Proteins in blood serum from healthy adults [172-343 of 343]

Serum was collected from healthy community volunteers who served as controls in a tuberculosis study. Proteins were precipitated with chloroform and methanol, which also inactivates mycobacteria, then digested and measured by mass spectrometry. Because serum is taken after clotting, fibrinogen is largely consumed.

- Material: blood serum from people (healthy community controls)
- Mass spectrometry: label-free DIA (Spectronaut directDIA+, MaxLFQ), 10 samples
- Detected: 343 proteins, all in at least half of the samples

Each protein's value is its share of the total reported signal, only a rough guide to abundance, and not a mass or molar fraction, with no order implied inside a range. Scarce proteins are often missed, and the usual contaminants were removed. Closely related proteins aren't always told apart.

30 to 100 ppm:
Adiponectin (ADIPOQ); Cholinesterase (BCHE); Monocyte differentiation antigen CD14 (CD14); Beta-Ala-His dipeptidase (CNDP1); C-reactive protein (CRP); Hepatocyte growth factor activator serine protease (HGFAC); Insulin-like growth factor-binding protein 3 (IGFBP3); Immunoglobulin heavy variable 2-26 (IGHV2-26); Immunoglobulin heavy variable 3-11 (IGHV3-11); Immunoglobulin heavy variable 3-73 (IGHV3-73); Immunoglobulin kappa variable 1D-16 (IGKV1D-16); Immunoglobulin lambda variable 2-18 (IGLV2-18); Immunoglobulin lambda variable 3-25 (IGLV3-25); Immunoglobulin lambda variable 6-57 (IGLV6-57); Mannan-binding lectin serine protease 1 (MASP1); Mannan-binding lectin serine protease 2 (MASP2); Phospholipid transfer protein (PLTP); Protein Z-dependent protease inhibitor (SERPINA10); Plasma serine protease inhibitor (SERPINA5); Transforming growth factor-beta-induced protein ig-h3 (TGFBI).

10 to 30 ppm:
Apolipoprotein C-IV (APOC4); Apolipoprotein F (APOF); Beta-2-microglobulin (B2M); Complement C1r subcomponent-like protein (C1RL); Carbonic anhydrase 1 (CA1); CD44 antigen (CD44); Cadherin-5 (CDH5); Cholesteryl ester transfer protein (CETP); Complement factor D (CFD); Complement factor H-related protein 2 (CFHR2); Complement factor H-related protein 4 (CFHR4); Complement factor H-related protein 5 (CFHR5); Cystatin-C (CST3).
EGF-containing fibulin-like extracellular matrix protein 1 (EFEMP1); Coagulation factor XI (F11); Coagulation factor XIII A chain (F13A1); Coagulation factor V (F5); IgGFc-binding protein (FCGBP); Low affinity immunoglobulin gamma Fc region receptor III-A (FCGR3A); Ficolin-2 (FCN2); Fibrinogen alpha chain (FGA); Gamma-glutamyl hydrolase (GGH); Platelet glycoprotein Ib alpha chain (GP1BA); Hemoglobin subunit delta (HBD); Basement membrane-specific heparan sulfate proteoglycan core protein (HSPG2); Intercellular adhesion molecule 2 (ICAM2).
Immunoglobulin heavy variable 1-24 (IGHV1-24); Immunoglobulin heavy variable 1-3 (IGHV1-3); Immunoglobulin heavy variable 1-45 (IGHV1-45); Immunoglobulin heavy variable 1-69D (IGHV1-69D); Immunoglobulin heavy variable 1-8 (IGHV1-8); Immunoglobulin heavy variable 3-21 (IGHV3-21); Immunoglobulin heavy variable 3-23 (IGHV3-23); Immunoglobulin heavy variable 3-53 (IGHV3-53); Immunoglobulin heavy variable 4-4 (IGHV4-4); Immunoglobulin heavy variable 7-4-1 (IGHV7-4-1); Immunoglobulin kappa variable 1D-8 (IGKV1D-8); Immunoglobulin lambda variable 1-36 (IGLV1-36); Probable non-functional immunoglobulin lambda variable 1-50 (IGLV1-50).
Immunoglobulin lambda variable 2-11 (IGLV2-11); Immunoglobulin lambda variable 3-19 (IGLV3-19); Immunoglobulin lambda variable 3-27 (IGLV3-27); Immunoglobulin lambda variable 5-45 (IGLV5-45); Lysosome-associated membrane glycoprotein 2 (LAMP2); Plastin-2 (LCP1); Lactotransferrin (LTF); Lymphatic vessel endothelial hyaluronic acid receptor 1 (LYVE1); Lysozyme C (LYZ); Mannose-binding protein C (MBL2); Hepatocyte growth factor-like protein (MST1); Prenylcysteine oxidase 1 (PCYOX1); Polymeric immunoglobulin receptor (PIGR).
Proteoglycan 4 (PRG4); Vitamin K-dependent protein C (PROC); Vitamin K-dependent protein Z (PROZ); Sulfhydryl oxidase 1 (QSOX1); Serum amyloid A-1 protein (SAA1); L-selectin (SELL); Secreted phosphoprotein 24 (SPP2); Vasorin (VASN); von Willebrand factor (VWF).

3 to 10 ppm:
Target of Nesh-SH3 (ABI3BP); ADAMTS-like protein 4 (ADAMTSL4); Fructose-bisphosphate aldolase B (ALDOB); Aminopeptidase N (ANPEP); Adipocyte plasma membrane-associated protein (APMAP); Bisphosphoglycerate mutase (BPGM); Cathelicidin antimicrobial peptide (CAMP); Cartilage oligomeric matrix protein (COMP); Cartilage acidic protein 1 (CRTAC1); Macrophage colony-stimulating factor 1 receptor (CSF1R).
Dopamine beta-hydroxylase (DBH); Coagulation factor VII (F7); Low affinity immunoglobulin gamma Fc region receptor III-B (FCGR3B); Fibrinogen beta chain (FGB); Platelet glycoprotein V (GP5); HLA class I histocompatibility antigen, A alpha chain (HLA-A); Insulin-like growth factor-binding protein 2 (IGFBP2); Immunoglobulin heavy constant epsilon (IGHE); Immunoglobulin heavy variable 1-58 (IGHV1-58); Immunoglobulin heavy variable 1-69-2 (IGHV1-69-2).
Immunoglobulin kappa variable 2D-29 (IGKV2D-29); Immunoglobulin lambda variable 3-1 (IGLV3-1); Immunoglobulin lambda variable 4-69 (IGLV4-69); Neutrophil gelatinase-associated lipocalin (LCN2); L-lactate dehydrogenase B chain (LDHB); Multimerin-1 (MMRN1); Multimerin-2 (MMRN2); M-phase phosphoprotein 9 (MPHOSPH9); Procollagen C-endopeptidase enhancer 1 (PCOLCE); Xaa-Pro dipeptidase (PEPD).
Profilin-1 (PFN1); Peptidase inhibitor 16 (PI16); Plexin domain-containing protein 2 (PLXDC2); Serum paraoxonase/lactonase 3 (PON3); Peroxiredoxin-2 (PRDX2); Bone marrow proteoglycan (PRG2); Endothelial protein C receptor (PROCR); Myeloblastin (PRTN3); Prostaglandin-H2 D-isomerase (PTGDS); Receptor-type tyrosine-protein phosphatase eta (PTPRJ).
Protein S100-A8 (S100A8); Protein S100-A9 (S100A9); Pulmonary surfactant-associated protein B (SFTPB); SPARC (SPARC); Transferrin receptor protein 1 (TFRC); Thrombospondin-4 (THBS4); Metalloproteinase inhibitor 1 (TIMP1); Tenascin-X (TNXB); Vascular cell adhesion protein 1 (VCAM1); 14-3-3 protein epsilon (YWHAE).

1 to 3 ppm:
A disintegrin and metalloproteinase with thrombospondin motifs 13 (ADAMTS13); Fructose-bisphosphate aldolase A (ALDOA); Angiogenin (ANG); BPI fold-containing family B member 1 (BPIFB1); Carbonic anhydrase 2 (CA2); Catalase (CAT); Scavenger receptor cysteine-rich type 1 protein M130 (CD163); Neural cell adhesion molecule L1-like protein (CHL1); Collagen alpha-1(XVIII) chain (COL18A1); Collagen alpha-1(VI) chain (COL6A1); Collagen alpha-3(VI) chain (COL6A3).
Dipeptidyl peptidase 4 (DPP4); Fibrinogen gamma chain (FGG); Filamin-A (FLNA); Glyceraldehyde-3-phosphate dehydrogenase (GAPDH); Endoplasmic reticulum chaperone BiP (HSPA5); Intercellular adhesion molecule 1 (ICAM1); Immunoglobulin lambda variable 5-37 (IGLV5-37); Integrin alpha-IIb (ITGA2B); Leukocyte immunoglobulin-like receptor subfamily A member 3 (LILRA3); Mannosyl-oligosaccharide 1,2-alpha-mannosidase IA (MAN1A1); Cell surface glycoprotein MUC18 (MCAM).
Matrix metalloproteinase-9 (MMP9); Myeloperoxidase (MPO); Periostin (POSTN); Peptidyl-prolyl cis-trans isomerase A (PPIA); Serum amyloid A-2 protein (SAA2); Band 3 anion transport protein (SLC4A1); Spectrin alpha chain, erythrocytic 1 (SPTA1); Transgelin-2 (TAGLN2); Talin-1 (TLN1); Vinculin (VCL); Pantetheinase (VNN1).
14-3-3 protein zeta/delta (YWHAZ).

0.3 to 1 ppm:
Flavin reductase (NADPH) (BLVRB); Dipeptidase 2 (DPEP2); Nidogen-1 (NID1); Plasminogen activator inhibitor 1 (SERPINE1); Superoxide dismutase [Mn], mitochondrial (SOD2); Spectrin beta chain, erythrocytic (SPTB); 14-3-3 protein beta/alpha (YWHAB).